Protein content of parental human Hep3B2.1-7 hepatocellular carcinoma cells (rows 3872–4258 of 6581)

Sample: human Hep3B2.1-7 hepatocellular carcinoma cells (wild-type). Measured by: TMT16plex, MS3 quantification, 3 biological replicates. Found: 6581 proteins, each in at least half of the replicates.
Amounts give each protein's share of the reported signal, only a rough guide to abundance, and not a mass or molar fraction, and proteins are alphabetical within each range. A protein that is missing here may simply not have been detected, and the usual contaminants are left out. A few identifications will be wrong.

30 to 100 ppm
Acylphosphatase-1 (ACYP1); Adhesion G-protein coupled receptor G1 (ADGRG1); N(4)-(beta-N-acetylglucosaminyl)-L-asparaginase (AGA); A-kinase anchor protein 17A (AKAP17A); Retinaldehyde dehydrogenase 3 (ALDH1A3); Dolichyl pyrophosphate Man9GlcNAc2 alpha-1,3-glucosyltransferase (ALG6); Amphiphysin (AMPH); Annexin A9 (ANXA9); Amyloid beta precursor like protein 2 (APLP2); DCC-interacting protein 13-alpha (APPL1); Brefeldin A-inhibited guanine nucleotide-exchange protein 3 (ARFGEF3); ADP-ribosylation factor-like protein 8B (ARL8B); Arf-GAP with SH3 domain, ANK repeat and PH domain-containing protein 1 (ASAP1); Abnormal spindle-like microcephaly-associated protein (ASPM); V-type proton ATPase subunit E 1 (ATP6V1E1); V-type proton ATPase subunit F (ATP6V1F); Probable phospholipid-transporting ATPase IIA (ATP9A); Branched-chain-amino-acid aminotransferase, cytosolic (BCAT1); B-cell CLL/lymphoma 9-like protein (BCL9L); Integrator complex assembly factor BRAT1 (BRAT1); Bromodomain-containing protein 7 (BRD7); Bromodomain-containing protein 8 (BRD8); Coiled-coil domain-containing protein 43 (CCDC43); CCN family member 1 (CCN1); Cyclin-L1 (CCNL1); Borealin (CDCA8); Cyclin-dependent kinase 5 (CDK5); Centrosomal protein of 41 kDa (CEP41); Centrosomal protein 43 (CEP43).
Coiled-coil-helix-coiled-coil-helix domain-containing protein 5 (CHCHD5); Choline kinase alpha (CHKA); Charged multivesicular body protein 2b (CHMP2B); Carbohydrate sulfotransferase 13 (CHST13); Inhibitor of nuclear factor kappa-B kinase subunit alpha (CHUK); Cyclin-dependent kinases regulatory subunit 1 (CKS1B); Polyribonucleotide 5'-hydroxyl-kinase Clp1 (CLP1); Protein CMSS1 (CMSS1); Metal transporter CNNM3 (CNNM3); C-terminal-binding protein 2 (CTBP2); Procathepsin L (CTSL); Spliceosome-associated protein CWC27 homolog (CWC27); CXXC-type zinc finger protein 1 (CXXC1); Dynactin subunit 6 (DCTN6); DCN1-like protein 5 (DCUN1D5); DENN domain-containing protein 4C (DENND4C); Probable ATP-dependent RNA helicase DHX35 (DHX35); DnaJ homolog subfamily C member 1 (DNAJC1); Dystrobrevin alpha (DTNA); Dynein light chain roadblock-type 1 (DYNLRB1); ELL-associated factor 1 (EAF1); Etoposide-induced protein 2.4 homolog (EI24); ETS-related transcription factor Elf-1 (ELF1); Echinoderm microtubule-associated protein-like 3 (EML3); Serine protease FAM111A (FAM111A); Protein FAM114A2 (FAM114A2); F-box only protein 22 (FBXO22); FH1/FH2 domain-containing protein 1 (FHOD1); Alpha-ketoglutarate-dependent dioxygenase FTO (FTO).
Frataxin, mitochondrial (FXN); 2-amino-3-ketobutyrate coenzyme A ligase, mitochondrial (GCAT); Glutamate--cysteine ligase regulatory subunit (GCLM); FAD-linked sulfhydryl oxidase ALR (GFER); Glycosyltransferase 8 domain-containing protein 1 (GLT8D1); Guanine nucleotide-binding protein G(q) subunit alpha (GNAQ); Guanine nucleotide-binding protein G(I)/G(S)/G(O) subunit gamma-5 (GNG5); Golgin subfamily A member 7 (GOLGA7); GPN-loop GTPase 1 (GPN1); G-protein coupled receptor family C group 5 member C (GPRC5C); General transcription factor IIE subunit 1 (GTF2E1); Histone H1.0 (H1-0); Histone deacetylase 7 (HDAC7); Heme-binding protein 2 (HEBP2); Probable helicase with zinc finger domain (HELZ); Hypoxia-inducible factor 1-alpha inhibitor (HIF1AN); Hyaluronan mediated motility receptor (HMMR); Interferon-induced 35 kDa protein (IFI35); Integrator complex subunit 8 (INTS8); Iron-sulfur cluster assembly 1 homolog, mitochondrial (ISCA1); Iron-sulfur cluster assembly enzyme ISCU (ISCU); Lysine-specific demethylase 5C (KDM5C); Kelch-like ECH-associated protein 1 (KEAP1); Uncharacterized protein KIAA0930 (KIAA0930); Sickle tail protein homolog (KIAA1217); Kinase D-interacting substrate of 220 kDa (KIDINS220); DNA/RNA-binding protein KIN17 (KIN); Ragulator complex protein LAMTOR5 (LAMTOR5); Endoplasmic reticulum junction formation protein lunapark (LNPK).
Limbic system-associated membrane protein (LSAMP); U6 snRNA-associated Sm-like protein LSm1 (LSM1); U6 snRNA-associated Sm-like protein LSm7 (LSM7); Macoilin (MACO1); Melanoma-associated antigen D1 (MAGED1); Mapk-regulated corepressor-interacting protein 1 (MCRIP1); Mediator of RNA polymerase II transcription subunit 20 (MED20); Lactadherin (MFGE8); Major facilitator superfamily domain-containing protein 10 (MFSD10); Alpha-1,6-mannosyl-glycoprotein 2-beta-N-acetylglucosaminyltransferase (MGAT2); [F-actin]-monooxygenase MICAL1 (MICAL1); MICAL-like protein 1 (MICALL1); Muskelin (MKLN1); DNA-3-methyladenine glycosylase (MPG); Mannose-6-phosphate isomerase (MPI); Large ribosomal subunit protein uL14m (MRPL14); Large ribosomal subunit protein bL35m (MRPL35); Large ribosomal subunit protein mL50 (MRPL50); Small ribosomal subunit protein bS18m (MRPS18C); Nuclear cap-binding protein subunit 2 (NCBP2); Neurochondrin (NCDN); NADH dehydrogenase [ubiquinone] 1 alpha subcomplex subunit 6 (NDUFA6); NADH dehydrogenase [ubiquinone] 1 beta subcomplex subunit 5, mitochondrial (NDUFB5); NADH dehydrogenase [ubiquinone] 1 beta subcomplex subunit 9 (NDUFB9); Ribosyldihydronicotinamide dehydrogenase [quinone] (NQO2); Non-structural maintenance of chromosomes element 3 homolog (NSMCE3); Oxidized purine nucleoside triphosphate hydrolase (NUDT1); Succinyl-CoA:3-ketoacid coenzyme A transferase 1, mitochondrial (OXCT1); Pterin-4-alpha-carbinolamine dehydratase (PCBD1).
Peroxisomal targeting signal 1 receptor (PEX5); Prefoldin subunit 4 (PFDN4); Phosphorylase b kinase regulatory subunit alpha, liver isoform (PHKA2); Pyruvate kinase PKLR (PKLR); DNA-directed RNA polymerase II subunit RPB4 (POLR2D); Serine/threonine-protein phosphatase 2A 55 kDa regulatory subunit B alpha isoform (PPP2R2A); Pre-mRNA-processing factor 39 (PRPF39); Pentatricopeptide repeat-containing protein 1, mitochondrial (PTCD1); Prothymosin alpha (PTMA); Receptor-type tyrosine-protein phosphatase eta (PTPRJ); Queuine tRNA-ribosyltransferase accessory subunit 2 (QTRT2); Ras-related protein Rab-27A (RAB27A); Retinol-binding protein 1 (RBP1); RCC1-like G exchanging factor-like protein (RCC1L); Receptor expression-enhancing protein 6 (REEP6); Ribonuclease H2 subunit C (RNASEH2C); Replication protein A 14 kDa subunit (RPA3); Large ribosomal subunit protein eL37 (RPL37); Ribonuclease P protein subunit p40 (RPP40); NAD(P)H oxidoreductase RTN4IP1, mitochondrial (RTN4IP1); Protein S100-A11 (S100A11); SEC14-like protein 1 (SEC14L1); Selenoprotein M (SELENOM); Histone-lysine N-methyltransferase SETD2 (SETD2); Sideroflexin-4 (SFXN4); SLAIN motif-containing protein 2 (SLAIN2); Monocarboxylate transporter 1 (SLC16A1); Neutral amino acid transporter A (SLC1A4); Mitochondrial glutathione transporter SLC25A40 (SLC25A40).
Long-chain fatty acid transport protein 2 (SLC27A2); Equilibrative nucleobase transporter 1 (SLC43A3); Mothers against decapentaplegic homolog 3 (SMAD3); Small integral membrane protein 12 (SMIM12); Vacuolar-sorting protein SNF8 (SNF8); Sorting nexin-15 (SNX15); Signal transducing adapter molecule 2 (STAM2); Formylglycine-generating enzyme (SUMF1); TAF6-like RNA polymerase II p300/CBP-associated factor-associated factor 65 kDa subunit 6L (TAF6L); TBC1 domain family member 9B (TBC1D9B); Mitochondrial import inner membrane translocase subunit Tim17-B (TIMM17B); Translation machinery-associated protein 16 (TMA16); Transmembrane protein 223 (TMEM223); Transmembrane and ubiquitin-like domain-containing protein 1 (TMUB1); Mitochondrial import receptor subunit TOM20 homolog (TOMM20); Torsin-1B (TOR1B); TRAF-type zinc finger domain-containing protein 1 (TRAFD1); Trafficking protein particle complex subunit 1 (TRAPPC1); Tripartite motif-containing protein 26 (TRIM26); Tripartite motif-containing protein 3 (TRIM3); tRNA (guanine(37)-N(1))-methyltransferase (TRMT5); Mitochondrial tRNA-specific 2-thiouridylase 1 (TRMU); Tuberin (TSC2); Tetratricopeptide repeat protein 9C (TTC9C); Protein tweety homolog 3 (TTYH3); Tubulin beta-2A chain (TUBB2A); Tuftelin (TUFT1); Uridine-cytidine kinase 2 (UCK2); Ubiquitin-fold modifier 1 (UFM1).
Cytochrome b-c1 complex subunit 6, mitochondrial (UQCRH); Unconventional prefoldin RPB5 interactor 1 (URI1); Vesicle transport protein USE1 (USE1); Ubiquitin carboxyl-terminal hydrolase 13 (USP13); WW domain-binding protein 2 (WBP2); WD repeat-containing protein 62 (WDR62); WD repeat-containing protein 81 (WDR81); DNA repair protein XRCC4 (XRCC4); YTH domain-containing family protein 1 (YTHDF1); AN1-type zinc finger protein 3 (ZFAND3); Zinc finger protein 281 (ZNF281); NFX1-type zinc finger-containing protein 1 (ZNFX1); Zinc finger HIT domain-containing protein 2 (ZNHIT2).

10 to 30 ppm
Adenosine deaminase (ADA); Protein argonaute-3 (AGO3); S-adenosylhomocysteine hydrolase-like protein 1 (AHCYL1); Ankyrin repeat domain-containing protein 54 (ANKRD54); Serine/threonine-protein kinase A-Raf (ARAF); Arf-GAP with Rho-GAP domain, ANK repeat and PH domain-containing protein 1 (ARAP1); Rho GDP-dissociation inhibitor 2 (ARHGDIB); Rho guanine nucleotide exchange factor 40 (ARHGEF40); AT-rich interactive domain-containing protein 4B (ARID4B); ADP-ribosylation factor-like protein 1 (ARL1); Armadillo repeat-containing protein 1 (ARMC1); Actin-related protein 2/3 complex subunit 5-like protein (ARPC5L); Autophagy-related protein 13 (ATG13); Calcium-transporting ATPase type 2C member 1 (ATP2C1); Late secretory pathway protein AVL9 homolog (AVL9); Beta-1,4-galactosyltransferase 1 (B4GALT1); Bromodomain adjacent to zinc finger domain protein 2A (BAZ2A); Bromodomain-containing protein 2 (BRD2); UPF0488 protein C8orf33 (C8orf33); Cell adhesion molecule 4 (CADM4); 3-oxoacyl-[acyl-carrier-protein] reductase (CBR4); Coiled-coil domain-containing protein 137 (CCDC137).
Coiled-coil domain-containing protein 93 (CCDC93); Coiled-coil domain-containing protein 9B (CCDC9B); CD276 antigen (CD276); CGG triplet repeat-binding protein 1 (CGGBP1); Calcium and integrin-binding protein 1 (CIB1); Cyclin-dependent kinases regulatory subunit 2 (CKS2); Protein CLEC16A (CLEC16A); Cyclic AMP-responsive element-binding protein 1 (CREB1); Lambda-crystallin homolog (CRYL1); Cytochrome P450 2S1 (CYP2S1); CXXC motif containing zinc binding protein (CZIB); Death domain-associated protein 6 (DAXX); DDB1- and CUL4-associated factor 8 (DCAF8); Deoxycytidylate deaminase (DCTD); D-glutamate cyclase, mitochondrial (DGLUCY); Dickkopf-related protein 1 (DKK1); DnaJ homolog subfamily B member 4 (DNAJB4); 5-hydroxymethyl-dUMP N-hydrolase (DNPH1); Dedicator of cytokinesis protein 10 (DOCK10); UDP-N-acetylglucosamine--dolichyl-phosphate N-acetylglucosaminephosphotransferase (DPAGT1); Protein Dr1 (DR1); Dynein light chain Tctex-type 1 (DYNLT1).
EH domain-binding protein 1-like protein 1 (EHBP1L1); Very long chain fatty acid elongase 1 (ELOVL1); Very long chain fatty acid elongase 2 (ELOVL2); Ephrin type-B receptor 4 (EPHB4); ETS domain-containing transcription factor ERF (ERF); Electron transfer flavoprotein-ubiquinone oxidoreductase, mitochondrial (ETFDH); Exonuclease 3'-5' domain-containing protein 2 (EXD2); Glycosaminoglycan xylosylkinase (FAM20B); Protein FAM83D (FAM83D); Protein FAM8A1 (FAM8A1); Fibulin-1 (FBLN1); Leucine-rich repeat transmembrane protein FLRT3 (FLRT3); Choline/ethanolamine transporter FLVCR1 (FLVCR1); Formin-like protein 2 (FMNL2); N-acetylgalactosamine kinase (GALK2); DNA replication complex GINS protein SLD5 (GINS4); Golgin subfamily A member 1 (GOLGA1); Golgi phosphoprotein 3-like (GOLPH3L); Protein GPR107 (GPR107); G-protein-signaling modulator 1 (GPSM1); G2 and S phase-expressed protein 1 (GTSE1); Histone H1.4 (H1-4).
HAUS augmin-like complex subunit 2 (HAUS2); Helicase-like transcription factor (HLTF); Heme oxygenase 1 (HMOX1); Hepatocyte nuclear factor 4-alpha (HNF4A); BLOC-2 complex member HPS6 (HPS6); U3 small nucleolar ribonucleoprotein protein IMP3 (IMP3); Integrator complex subunit 11 (INTS11); Iron-sulfur cluster assembly 2 homolog, mitochondrial (ISCA2); Inositol 1,4,5-trisphosphate-gated calcium channel ITPR2 (ITPR2); ER lumen protein-retaining receptor 1 (KDELR1); Kinesin-like protein KIF20B (KIF20B); Histone-lysine N-methyltransferase 2A (KMT2A); Importin subunit alpha-5 (KPNA1); LINE-1 retrotransposable element ORF1 protein (L1RE1); Protein lin-28 homolog B (LIN28B); Dual specificity mitogen-activated protein kinase kinase 7 (MAP2K7); Methyl-CpG-binding domain protein 1 (MBD1); Mediator of RNA polymerase II transcription subunit 14 (MED14); eEF1A lysine and N-terminal methyltransferase (METTL13); RNA N(6)-adenosine-methyltransferase METTL16 (METTL16); tRNA N(3)-cytidine methyltransferase METTL2B (METTL2B); Uroporphyrinogen-III synthase (Mgu).
E3 ubiquitin-protein ligase MIB1 (MIB1); Mid1-interacting protein 1 (MID1IP1); Mesoderm induction early response protein 1 (MIER1); Malonyl-CoA decarboxylase, mitochondrial (MLYCD); DBH-like monooxygenase protein 1 (MOXD1); Large ribosomal subunit protein uL18m (MRPL18); Large ribosomal subunit protein bL21m (MRPL21); Small ribosomal subunit protein mS40 (MRPS18B); Small ribosomal subunit protein uS3m (MRPS24); Small ribosomal subunit protein mS26 (MRPS26); Magnesium transporter MRS2 homolog, mitochondrial (MRS2); Mitochondrial peptide methionine sulfoxide reductase (MSRA); Transcription termination factor 3, mitochondrial (MTERF3); Myosin regulatory light chain 12A (MYL12A); N-alpha-acetyltransferase 16, NatA auxiliary subunit (NAA16); N-acetylglucosamine-1-phosphodiester alpha-N-acetylglucosaminidase (NAGPA); N-acetyltransferase 8 (NAT8); NADH dehydrogenase [ubiquinone] 1 beta subcomplex subunit 4 (NDUFB4); NADH dehydrogenase [ubiquinone] 1 beta subcomplex subunit 8, mitochondrial (NDUFB8); Serine/threonine-protein kinase Nek6 (NEK6); Serine/threonine-protein kinase Nek7 (NEK7); NF-kappa-B inhibitor epsilon (NFKBIE).
Nuclear transcription factor Y subunit gamma (NFYC); Actin remodeling regulator NHS (NHS); NHS-like protein 1 (NHSL1); Nucleoside diphosphate kinase, mitochondrial (NME4); Nucleolar protein 9 (NOP9); Putative methyltransferase NSUN7 (NSUN7); Cytosolic Fe-S cluster assembly factor NUBP2 (NUBP2); Diphosphoinositol polyphosphate phosphohydrolase 1 (NUDT3); Kinetochore protein Nuf2 (NUF2); Obscurin-like protein 1 (OBSL1); Oxysterol-binding protein-related protein 1 (OSBPL1A); OTU domain-containing protein 7B (OTUD7B); Oxidoreductase NAD-binding domain-containing protein 1 (OXNAD1); Beta-parvin (PARVB); InaD-like protein (PATJ); Polycomb group RING finger protein 6 (PCGF6); [Pyruvate dehydrogenase (acetyl-transferring)] kinase isozyme 1, mitochondrial (PDK1); PDZ and LIM domain protein 2 (PDLIM2); Glucose 1,6-bisphosphate synthase (PGM2L1); Polyamine-modulated factor 1 (PMF1); Ribonuclease P protein subunit p29 (POP4); Serine/threonine-protein phosphatase PP1-beta catalytic subunit (PPP1CB).
Inactive tyrosine-protein kinase PRAG1 (PRAG1); PH and SEC7 domain-containing protein 3 (PSD3); Phosphatidylglycerophosphatase and protein-tyrosine phosphatase 1 (PTPMT1); Pseudouridine-5'-phosphatase (PUDP); Sulfhydryl oxidase 2 (QSOX2); Ras-related protein Rab-13 (RAB13); RAF proto-oncogene serine/threonine-protein kinase (RAF1); Ras-related protein Ral-B (RALB); Ras-associated and pleckstrin homology domains-containing protein 1 (RAPH1); RNA-binding protein 45 (RBM45); RNA-binding motif, single-stranded-interacting protein 2 (RBMS2); CAAX prenyl protease 2 (RCE1); Reticulophagy regulator 3 (RETREG3); Raftlin (RFTN1); MHC class II regulatory factor RFX1 (RFX1); Transforming protein RhoA (RHOA); Receptor-interacting serine/threonine-protein kinase 2 (RIPK2); Required for meiotic nuclear division protein 1 homolog (RMND1); Ribonuclease T2 (RNASET2); RNA polymerase II-associated protein 1 (RPAP1); Serine/Arginine-related protein 53 (RSRC1); RUS family member 1 (RUSF1).
Retinoic acid receptor RXR-beta (RXRB); Sex comb on midleg-like protein 2 (SCML2); Retinoid-inducible serine carboxypeptidase (SCPEP1); Serologically defined colon cancer antigen 8 (SDCCAG8); Succinate dehydrogenase assembly factor 2, mitochondrial (SDHAF2); Epimerase family protein SDR39U1 (SDR39U1); ADP/ATP translocase 3 (SLC25A6); Zinc transporter ZIP10 (SLC39A10); Cationic amino acid transporter 2 (SLC7A2); Schlafen family member 5 (SLFN5); Mothers against decapentaplegic homolog 4 (SMAD4); Survival motor neuron protein (SMN1); Snurportin-1 (SNUPN); Kinetochore protein Spc25 (SPC25); SRSF protein kinase 2 (SRPK2); Signal transducer and activator of transcription 6 (STAT6); STE20/SPS1-related proline-alanine-rich protein kinase (STK39); Small ubiquitin-related modifier 3 (SUMO3); Surfeit locus protein 2 (SURF2); TBC1 domain family member 23 (TBC1D23); tRNA (32-2'-O)-methyltransferase regulator THADA (THADA); Mitochondrial import inner membrane translocase subunit Tim29 (TIMM29).
Mitochondrial import inner membrane translocase subunit Tim8 A (TIMM8A); Transducin-like enhancer protein 1 (TLE1); Tumor protein D53 (TPD52L1); Trafficking protein particle complex subunit 4 (TRAPPC4); tRNA (adenine(58)-N(1))-methyltransferase catalytic subunit TRMT61A (TRMT61A); tRNA 2'-phosphotransferase 1 (TRPT1); Pseudouridylate synthase TRUB1 (TRUB1); Tetraspanin-6 (TSPAN6); Translocator protein (TSPO); Tubulin alpha chain-like 3 (TUBAL3); Ubiquitin-conjugating enzyme E2 J1 (UBE2J1); Ubiquitin/ISG15-conjugating enzyme E2 L6 (UBE2L6); E3 ubiquitin-protein ligase UBR1 (UBR1); Vesicle-associated membrane protein 5 (VAMP5); Valine--tRNA ligase, mitochondrial (VARS2); Wee1-like protein kinase (WEE1); Exportin-6 (XPO6); Zinc finger and BTB domain-containing protein 7B (ZBTB7B); Palmitoyltransferase ZDHHC5 (ZDHHC5); AN1-type zinc finger protein 2B (ZFAND2B); Zinc finger MIZ domain-containing protein 2 (ZMIZ2); Zinc finger protein 3 (ZNF3).
Zinc finger protein 330 (ZNF330); Outer kinetochore KNL1 complex subunit ZWINT (ZWINT).